**Mediator of RNA polymerase II transcription subunit 17 (med17) in Danio rerio [Q08BY1]**

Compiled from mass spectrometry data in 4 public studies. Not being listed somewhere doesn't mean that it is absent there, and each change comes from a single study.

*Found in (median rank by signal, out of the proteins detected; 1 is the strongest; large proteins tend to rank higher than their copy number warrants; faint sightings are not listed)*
larva [no. 1600 of 6000 (1 study)]
retina [no. 890 of 1300 (1 study)]
embryo [no. 2300 of 3800 (1 study)]
PAC2 cells [no. 3900 of 6400 (1 study)]